== Flavin-containing monooxygenase 5 (Fmo5), Mus musculus ==

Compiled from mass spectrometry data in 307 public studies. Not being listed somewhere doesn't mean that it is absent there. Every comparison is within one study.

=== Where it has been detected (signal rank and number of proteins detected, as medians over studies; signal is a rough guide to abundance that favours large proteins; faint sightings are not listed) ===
liver; no. 160 of 4500 (96 studies, middle half 110 to 240)
urinary catheter (Mus musculus with Enterococcus faecalis); no. 29 of 140 (1 study)
hepatocytes; no. 170 of 3600 (6 studies, 47 to 740)
small intestine epithelium; no. 330 of 4200 (2 studies, 260 to 400)
primary hepatocytes; no. 480 of 4900 (2 studies, 390 to 580)
lacrimal gland; no. 280 of 1500 (1 study)
bone marrow neutrophils; no. 490 of 4000 (3 studies, 460 to 730)
lung neutrophils; no. 570 of 4000 (2 studies, 340 to 790)
liver-recruited macrophages; no. 630 of 4600 (1 study)
mesangial cells; no. 560 of 3500 (1 study)
intestinal epithelial cells; no. 840 of 7300 (1 study)
intestine; no. 820 of 6000 (4 studies, 500 to 1600)
3T3-L1 adipocytes; no. 610 of 3000 (1 study)
jejunum; no. 880 of 4500 (4 studies, 400 to 1900)
circle of Willis; no. 830 of 4000 (1 study)
ileum; no. 830 of 3800 (2 studies, 580 to 1100)
proximal colon; no. 1000 of 5900 (1 study)
glomerular endothelial cells; no. 880 of 4000 (1 study)
liver endothelial cells; no. 970 of 4100 (1 study)
synovial fluid cells; no. 870 of 3100 (1 study)
liver sinusoidal endothelial cells; no. 1300 of 6500 (1 study)
kidney tubules; no. 1300 of 6100 (2 studies, 1200 to 1400)
podocytes; no. 1000 of 3500 (1 study)
kidney; no. 1200 of 4900 (20 studies, middle half 1000 to 1600)
subcutaneous adipose tissue; no. 1400 of 6200 (2 studies, 810 to 2100)
thoracic aorta; no. 1600 of 7900 (1 study)
intestinal organoids; no. 1300 of 4600 (3 studies, 820 to 2300)
cortical thymic epithelial cells; no. 1000 of 2900 (1 study)
lung; no. 1600 of 6000 (16 studies, middle half 1300 to 2100)
lineage-negative bone marrow cells; no. 1300 of 4000 (1 study)
small intestine; no. 1600 of 6000 (2 studies, 610 to 2600)
intestinal smooth muscle; no. 650 of 960 (1 study)
naive CD8+ T cells; no. 1400 of 4300 (1 study)
cecum; no. 1400 of 4200 (1 study)
bone marrow monocytes; no. 1400 of 4100 (1 study)
blood myeloid cells; no. 1600 of 6000 (1 study)
glomeruli; no. 2100 of 9700 (1 study)
bone marrow-derived dendritic cells; no. 1200 of 3200 (1 study)
cerebral microvessels; no. 1100 of 2300 (1 study)
visceral adipose tissue; no. 1800 of 6300 (2 studies, 980 to 2600)
ovary; no. 1800 of 5900 (1 study)
colon epithelial cells; no. 1700 of 5800 (4 studies, 710 to 3800)
splenic red pulp macrophages; no. 1900 of 6400 (1 study)
calvaria; no. 1600 of 4600 (1 study)
subcutaneous white adipose tissue; no. 2000 of 6100 (3 studies, 1700 to 3100)
pelvis; no. 2000 of 6100 (1 study)
bone marrow; no. 1700 of 4400 (4 studies, 1600 to 3700)
gastrocnemius muscle; no. 1800 of 4700 (2 studies, 1600 to 2000)
gonadal white adipocytes; no. 2300 of 7600 (1 study)
AML cells; no. 2000 of 5600 (1 study)
gastric epithelial cells; no. 1800 of 4400 (1 study)
kidney cortex; no. 1100 of 1700 (1 study)
brain endothelial cells; no. 1800 of 4300 (5 studies, 1600 to 3400)
forearm bone; no. 2200 of 6400 (1 study)
B cells; no. 2100 of 6000 (1 study)
peritoneal macrophages; no. 2300 of 6800 (1 study)
intestinal crypts; no. 1700 of 3800 (2 studies, 1400 to 2100)
adipose tissue; no. 2300 of 6500 (1 study)
aortic root; no. 1400 of 2400 (1 study)
right atrium; no. 2100 of 5500 (2 studies, 1400 to 2800)
peritoneal mast cells; no. 2000 of 4700 (1 study)
epididymal white adipose tissue; no. 2200 of 5500 (4 studies, 1400 to 2900)
brown adipose tissue; no. 2200 of 5300 (6 studies, 1500 to 2600)
gonadal adipose tissue; no. 2400 of 6400 (1 study)
forebrain; no. 2700 of 7600 (1 study)
femur; no. 2500 of 6200 (1 study)
nucleus pulposus; no. 2100 of 4300 (1 study)
superior mesenteric artery; no. 1600 of 2400 (1 study)
macrophages; no. 2400 of 5500 (2 studies, 2200 to 2500)
aorta; no. 2100 of 4400 (3 studies, 880 to 2500)
kidney glomerulus; no. 3000 of 8800 (1 study)
left atrium; no. 2300 of 5300 (2 studies, 1700 to 2900)
full-grown oocytes; no. 2100 of 4200 (1 study)
colon; no. 2300 of 4800 (3 studies, 1800 to 5300)
microglia; no. 2700 of 6300 (7 studies, 1600 to 4700)
spermatogonia; no. 2900 of 7300 (1 study)
distal colon; no. 2600 of 6000 (1 study)
heart; no. 2500 of 5500 (7 studies, 2000 to 3100)
spleen; no. 2900 of 7400 (6 studies, 1400 to 4000)
stomach; no. 3000 of 7700 (3 studies, 2800 to 4500)
cardiomyocytes; no. 2600 of 5800 (2 studies, 2500 to 2800)
skeletal muscle; no. 2400 of 4600 (1 study)
mast cells; no. 2800 of 6600 (1 study)
CD8+ T cells; no. 2600 of 5700 (4 studies, 880 to 4500)
MII oocytes; no. 2700 of 5200 (2 studies, 2400 to 3000)
heart left ventricle; no. 2600 of 5000 (3 studies, 1900 to 2700)
peritoneal exudate cells; no. 2600 of 4700 (1 study)
naive CD4+ T cells; no. 2500 of 4200 (2 studies, 2200 to 2700)
preosteoclasts; no. 2900 of 5600 (1 study)
left ventricle; no. 2800 of 4900 (3 studies, 2300 to 3200)
glomerulus; no. 2800 of 5100 (4 studies, 1900 to 3400)
late 1-cell embryo; no. 2900 of 5200 (2 studies, 2800 to 3000)
oocytes; no. 2400 of 3800 (2 studies, 2400 to 2500)
quadriceps muscle; no. 2600 of 4000 (1 study)
spinal cord macrophages; no. 3700 of 8400 (1 study)
dorsal root ganglion; no. 3900 of 8800 (2 studies, 3700 to 4000)
iKras PDAC cells; no. 3000 of 5100 (1 study)
lung tumor; no. 3100 of 5500 (1 study)
Paneth cells (Mus musculus with Salmonella enterica); no. 2900 of 4600 (1 study)
CD4+ T cells; no. 3700 of 7200 (4 studies, 2500 to 5300)
Paneth cells; no. 3000 of 4600 (1 study)
Hoxb8-derived macrophages; no. 3100 of 5100 (2 studies, 2400 to 3900)
spermatocytes; no. 3700 of 7000 (1 study)
soleus muscle; no. 3200 of 5100 (2 studies, 2900 to 3500)
marginal zone B cells; no. 3100 of 4900 (1 study)
thymus; no. 4000 of 7900 (2 studies, 3600 to 4400)
splenic marginal zone B cells; no. 3200 of 4900 (1 study)
cultured microglia; no. 3800 of 7000 (1 study)
sciatic nerve; no. 3800 of 7000 (3 studies, 2900 to 3900)
hippocampus; no. 3900 of 6800 (1 study)
paw skin; no. 3900 of 6900 (2 studies, 3400 to 4400)
right ventricle; no. 3400 of 4900 (3 studies, 2100 to 3400)
bone marrow-derived macrophages; no. 4000 of 6500 (3 studies, 3500 to 4400)
astrocytes; no. 4200 of 6800 (2 studies, 3300 to 5100)
lung fibroblasts; no. 4300 of 7100 (1 study)
round spermatids; no. 4400 of 7000 (1 study)
pancreatic islets; no. 4900 of 8500 (2 studies, 4200 to 5600)
mini-oocytes; no. 4200 of 6000 (1 study)
MutuDC cells; no. 4300 of 6400 (1 study)
diaphragm; no. 4300 of 6100 (1 study)
pancreas; no. 4800 of 7400 (2 studies, 4000 to 5500)
MIN6 cells; no. 5400 of 8300 (1 study)
testis; no. 5600 of 8600 (1 study)
brain; no. 6000 of 9700 (2 studies, 5800 to 6100)
BV-2 cells; no. 5600 of 8100 (1 study)
blood progenitor cells; no. 5600 of 8300 (1 study)
thalamus; no. 5800 of 8800 (1 study)
cerebral cortex; no. 5900 of 8600 (1 study)

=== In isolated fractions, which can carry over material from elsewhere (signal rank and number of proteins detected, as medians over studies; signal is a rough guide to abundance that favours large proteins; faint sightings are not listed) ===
urinary bladder, integral membranes; no. 17 of 1800 (1 study)
intestine, integral membranes; no. 58 of 1900 (1 study)
primary hepatocytes, insoluble fraction; no. 65 of 2200 (1 study)
liver, membranes; no. 86 of 3500 (1 study)
liver, cytoplasm; no. 120 of 6600 (1 study)
liver, post-nuclear supernatant; no. 120 of 3800 (1 study)
liver, extracellular matrix; no. 110 of 2800 (1 study)
liver, nuclear extract; no. 200 of 6500 (1 study)
kidney, integral membranes; no. 140 of 1700 (1 study)
liver, mitochondria; no. 150 of 1600 (7 studies, 51 to 190)
intestinal organoids, mitochondria; no. 330 of 2700 (1 study)
liver, nucleus; no. 370 of 2800 (1 study)
liver, extracellular vesicles; no. 380 of 1400 (1 study)
lung, integral membranes; no. 540 of 2200 (1 study)
brain microvessels, microvascular fragments; no. 1100 of 9100 (1 study)
lung, extracellular vesicles; no. 770 of 3600 (1 study)

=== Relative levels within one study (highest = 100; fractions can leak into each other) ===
mesangial cells 100, glomerular endothelial cells 47, podocytes 37
liver 100, spleen 85, lung 74, skeletal muscle 51, down to telencephalon 34
liver 100, kidney 13, brain 6
kidney 100, lung 99, spleen 91
microglia 100, cultured microglia 18, BV-2 cells 6
liver 100, kidney 15, brain 9
liver 100, lung 9, kidney 7, gonadal adipose tissue 6, down to large intestine 2
sciatic nerve 100, paw skin 73, dorsal root ganglion 61, dorsal spinal cord 13

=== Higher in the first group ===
rapamycin vs no rapamycin, both with anti-IgM + anti-CD40 + IL-4 — primary B cells from mouse lymph nodes, activated in culture — 2.5x (n=3)
germ-free vs conventional microbiota — cecum of adult female C57BL/6J mice — 1.9x (n=7)
oxaliplatin (50 uM, 48 h) vs vehicle — cultured dorsal root ganglion explants of adult wild-type mice — 1.6x (n=4)
hymeglusin vs untreated control — mouse small intestinal organoids grown in culture — 2.2x (n=3)
differentiated enterocyte-like state (Wnt inhibition with IWP-2) vs crypt-like state (Wnt stimulation with CHIR99021) — mini-gut organoids grown from mouse Lgr5+ intestinal stem cells in Matrigel — 32x (n=3)
differentiated (Wnt inhibition, IWP-2) vs crypt-like (Wnt stimulation, CHIR99021) — mini-gut organoids grown in Matrigel from mouse Lgr5+ intestinal stem cells — 34x (n=3)
4 weeks vs 1 week of age — liver of C57BL/6J mice — 3.7x (n=10)
high-fat diet with ethanol in drinking water vs untreated — peptidisc membrane protein library from liver of mice — 3.2x (n=3)
hepatocyte-specific Atg7 knockout vs control — cytoplasmic fraction of livers from 3-month-old C57BL/6 mice — 1.9x
hepatocyte Atg7 knockout with p62 S351A vs control — cytoplasmic fraction of livers from 3-month-old C57BL/6 mice — 2.3x
hepatocyte Atg7 knockout with p62 T352A vs control — cytoplasmic fraction of livers from 3-month-old C57BL/6 mice — 2.8x
postnatal day 10 vs day 5 — oocytes isolated from mouse ovaries — 2.6x (n=6)
postnatal day 15 vs day 10 — oocytes isolated from mouse ovaries — 4.2x (n=6)
14-week-old vs 4-week-old females — sciatic nerve of C57BL/6J mice — 1.5x (n=3)
dietary restriction vs ad libitum feeding — small intestinal crypts of young mice — 1.8x (n=4)
zygotene vs leptotene spermatocytes — sorted male germ cells from mouse testis — 1.6x (n=3)
4 weeks vs 1 week of age — spleen of C57BL/6J mice — 2.4x (n=10)

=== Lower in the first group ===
obese vs lean mice, ultracentrifugation-isolated AdEVs — adipocyte-derived extracellular vesicles from epididymal white adipose tissue of male C57BL/6J mice, isolated by ultracentrifugation — 1.7x (n=4)
LPS + IL-4 stimulation vs naive — primary B cells from mouse lymph nodes, activated in culture — 3.5x (n=3)
activated vs naive — primary B cells from mouse lymph nodes — 3x (n=3)
LPS and IL-4 (24 h) vs naive — CD19+ B cells sorted from lymph nodes of adult C57BL/6 mice — 2.4x (n=3)
anti-CD40 (40 h) vs naive — B cells purified from lymph nodes of adult C57BL/6 mice — 2x (n=3)
anti-CD40 + IL-4 (40 h) vs naive — B cells purified from lymph nodes of adult C57BL/6 mice — 3.9x (n=3)
anti-IgM (40 h) vs naive — B cells purified from lymph nodes of adult C57BL/6 mice — 5.4x (n=3)
anti-IgM + IL-4 (40 h) vs naive — B cells purified from lymph nodes of adult C57BL/6 mice — 11x (n=3)
high-fat diet vs normal chow diet — interscapular brown adipose tissue of mice — 1.5x (n=4)
FOXK1 overexpression vs empty vector, non-stimulated — primary CD4+ T cells from mice transduced with a Foxk1 vector vs primary CD4+ T cells from mice transduced with an empty vector — 2x (n=4)
FOXK1 overexpression vs empty vector, both activated with CD3/CD28 for 24 h — primary CD4+ T cells from mice transduced with a Foxk1 vector vs primary CD4+ T cells from mice transduced with an empty vector — 2x (n=4)
CD3/CD28 activation for 24 h vs non-stimulated, empty vector — primary CD4+ T cells from mice transduced with an empty vector — 1.8x (n=4)
CD3/CD28 activation for 48 h vs non-stimulated, empty vector — primary CD4+ T cells from mice transduced with an empty vector — 2.3x (n=4)
CD3/CD28 stimulation for 48 h vs not stimulated, Foxk1 knockout — CD8+ T cells from wild-type mice — 3.6x (n=4)
DSS colitis day 10 vs healthy — decellularized extracellular matrix of colon from mice — 1.8x (n=5)
epithelial Dhps deletion vs floxed control, both infected with Citrobacter rodentium — isolated colonic epithelial cells of mice — 2x (n=3)
wild-type C. rodentium-attached cells (6 dpi) vs uninfected — EpCAM+ colonic epithelial cells sorted from distal colon of C57BL/6 mice — 4.9x (n=3)
CRM12 C. rodentium-attached cells (6 dpi) vs uninfected — EpCAM+ colonic epithelial cells sorted from distal colon of C57BL/6 mice — 3.3x (n=3)
hypoxia (10% O2) 48 h vs normoxia — mouse HL-1 cardiomyocyte cells — 2x (n=3)
LPS (24 h) vs untreated, in wild type cells — immortalized adult-derived mouse microglial (IMG) cells — 1.6x (n=3)
Stard7 intestinal epithelial knockout vs Stard7 floxed control, in Apc+/Min mice — intestinal crypts from 100-day-old Apc+/Min mice — 2.8x (n=5)
AML1-ETO-driven vs MLL-AF9-driven leukemia — leukemia stem cell-enriched GFP+Kit+ bone marrow cells from mice transplanted with LSK cells transduced with an oncogene — 3.1x (n=4)
DEN-induced tumor vs saline-treated liver — mitochondria isolated from liver of adult C3H/HeJ mice — 1.5x (n=8)
SEKI melanoma xenograft cachexia vs tumour-free controls, males — liver of BALB/c nude mice — 1.3x (n=2)
hepatocyte GR knockout vs GFP control, unfed at zeitgeber time 12 — liver of adult Nr3c1 fl/fl mice — 1.8x (n=6)
hepatocyte GR knockout vs GFP control, fed at zeitgeber time 14 — liver of adult Nr3c1 fl/fl mice — 1.8x (n=5)
hepatocyte GR knockout vs GFP control, fed at zeitgeber time 18 — liver of adult Nr3c1 fl/fl mice — 1.7x (n=6)
Suox knockout vs wild type — liver of mice — 1.6x (n=5)
liver-specific Lonp1 knockout vs wild type — liver of mice — 1.8x (n=3)
bleomycin-induced fibrosis at day 28 vs healthy day 0 — lung tissue of mice — 1.6x (n=4)
bleomycin vs saline, in Vcan heterozygous mice — lung tissue of mice — 1.6x (n=3)
bleomycin (21 days) vs PBS, in wild type — lung of adult C57BL/6J mice — 1.4x (n=3)
Neisseria OMVs (50 µg/mL, 24 h) vs PBS — mouse macrophages in culture — 3.9x (n=3)
IL-4 and IL-33 vs untreated — cultured primary mouse mast cells — 2x (n=4)
IgE, IL-4 and IL-33 vs untreated — cultured primary mouse mast cells — 1.9x (n=4)
4F mini-oocytes (day 21) vs in vivo fully grown oocytes — oocyte-like cells (mini-oocytes) induced in culture from mouse embryonic stem cells vs fully grown oocytes collected from ovaries of mice — 4.9x (n=3)
8F mini-oocytes (day 21) vs in vivo fully grown oocytes — oocyte-like cells (mini-oocytes) induced in culture from mouse embryonic stem cells vs fully grown oocytes collected from ovaries of mice — 4.4x (n=3)
postnatal day 21 vs day 15 — oocytes isolated from mouse ovaries — 4.8x (n=6)
treated vs untreated — proximal colon of mice — 2.4x (n=8)
high-fat diet, L-NAME and chronic hypoxia vs standard chow diet — right ventricle of adult mice — 1.7x (n=4)
chronic hypoxia added to high-fat diet and L-NAME vs high-fat diet and L-NAME alone — right ventricle of adult mice — 1.8x (n=5)
high-fat diet vs control diet — visceral white adipose tissue of adult male C57BL/6 mice — 2x (n=6)
high-fat diet in low responders vs control diet — visceral white adipose tissue of adult male C57BL/6 mice — 1.7x (n=6)

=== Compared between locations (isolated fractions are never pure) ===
isolated brain endothelial cells vs full brain tissue — Mus musculus — 14x higher (n=4)
dorsal spinal cord vs dorsal root ganglia — Mus musculus — 4.3x lower (n=6)
villi vs crypts, both pair-fed — Mus musculus — 4.2x higher (n=7)
kidney vs liver — Mus musculus ribosomes — quantified only in Liver (n=4)
kidney vs brain — Mus musculus — 2.4x higher (n=2)
kidney vs brain — Mus musculus — 1.7x higher (n=2)
kidney vs liver, ZT4 — Mus musculus nuclear extract — 21x lower (n=3)
kidney vs liver, ZT7 — Mus musculus nuclear extract — 21x lower (n=3)
kidney vs liver, ZT10 — Mus musculus nuclear extract — 14x lower (n=3)
Lgr5-high cells vs Lgr5-low cells — Mus musculus — 3.7x lower (n=12)
lobule layer 8 vs lobule layer 1 — hepatocytes sorted by CD73 and E-cadherin from mouse liver — 1.7x lower (n=5)
liver vs kidney — Mus musculus — 2.3x higher (n=4)
liver vs brain — Mus musculus — 18x higher (n=2)
liver vs brain — Mus musculus — 11x higher (n=2)
lung vs liver — Mus musculus membranes — 7.8x lower (n=3)
lung vs liver, ZT7 — Mus musculus nuclear extract — 26x lower (n=3)
lung vs liver, ZT10 — Mus musculus nuclear extract — 20x lower (n=3)
mesangial cells vs endothelial cells — Mus musculus — 1.8x higher (n=5)
right atrium vs right ventricle — heart tissue of mice — 1.9x higher (n=3)
epithelial cell-enriched fraction vs whole jejunum tissue — Mus musculus — 2.3x higher (n=9)
thymus vs spleen — Mus musculus — quantified only in spleen (n=3)